**LOC103642212, Harpin inducing protein, Zea mays**

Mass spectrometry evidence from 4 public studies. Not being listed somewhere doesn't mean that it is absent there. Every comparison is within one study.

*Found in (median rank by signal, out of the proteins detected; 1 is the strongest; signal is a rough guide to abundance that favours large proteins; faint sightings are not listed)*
- root — rank 190 of 2200 (3 studies, 76 to 2000)
- root (Zea mays with Herbaspirillum seropedicae) — rank 500 of 1000 (1 study)

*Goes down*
- roots of maize seedlings (var. Dekalb 7815) grown in CaCl2 solution | Herbaspirillum seropedicae HRC54 inoculation vs uninoculated | 1.9-fold (n=3)